**TG 16:1_33:0**

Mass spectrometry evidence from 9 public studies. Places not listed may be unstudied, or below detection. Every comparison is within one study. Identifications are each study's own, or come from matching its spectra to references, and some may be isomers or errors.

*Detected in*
blood plasma (Homo sapiens)  3 studies
blood serum (Homo sapiens)  1 study
umbilical cord blood plasma (Homo sapiens)  1 study
MCF-7 cells (Homo sapiens)  1 study
T-47D cells (Homo sapiens)  1 study
A549 cells (Homo sapiens)  1 study
bone marrow-derived macrophages (Mus musculus)  1 study
liver (Mus musculus)  1 study

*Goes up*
acetylated LDL preload vs untreated, in bone marrow-derived macrophages from male C57BL/6J mice: 3.9x (n=4)
TLR2 ligand (48 h) vs untreated, in bone marrow-derived macrophages from male C57BL/6J mice: 2.7x (n=4)
TLR3 ligand (48 h) vs untreated, in bone marrow-derived macrophages from male C57BL/6J mice: 12x (n=4)
TLR4 ligand (48 h) vs untreated, in bone marrow-derived macrophages from male C57BL/6J mice: 32x (n=4); this study has 7 more such comparisons
TLR2 ligand (24 h) vs untreated, in bone marrow-derived macrophages differentiated in culture from C57BL/6J mice: 1.6x (n=4)
TLR9 ligand (24 h) vs untreated, in bone marrow-derived macrophages differentiated in culture from C57BL/6J mice: 1.8x (n=4)
TLR2 ligand (48 h) vs untreated, in bone marrow-derived macrophages differentiated in culture from C57BL/6J mice: 5.1x (n=4)
TLR3 ligand (48 h) vs untreated, in bone marrow-derived macrophages differentiated in culture from C57BL/6J mice: 7x (n=4); this study has 3 more such comparisons
TLR2 ligand (48 h) vs untreated, in bone marrow-derived macrophages from C57BL/6J mice: 6.7x (n=4)
TLR3 ligand (48 h) vs untreated, in bone marrow-derived macrophages from C57BL/6J mice: 19x (n=4)
TLR4 ligand (48 h) vs untreated, in bone marrow-derived macrophages from C57BL/6J mice: 22x (n=4)
TLR7 ligand (48 h) vs untreated, in bone marrow-derived macrophages from C57BL/6J mice: 34x (n=4); this study has 2 more such comparisons
interferon-beta vs untreated, in bone marrow-derived macrophages from C57BL/6J mice, wild-type: 1.9x (n=4)
interferon-gamma vs untreated, in bone marrow-derived macrophages from C57BL/6J mice, wild-type: 2.3x (n=4)
TLR3 ligand vs untreated, in bone marrow-derived macrophages from C57BL/6J mice, wild-type: 5.6x (n=4)
TLR4 ligand vs untreated, in bone marrow-derived macrophages from C57BL/6J mice, wild-type: 11x (n=4); this study has 4 more such comparisons
giredestrant plus palbociclib (7 days) vs DMSO, in human MCF-7 breast cancer cells: 1.9x (n=4)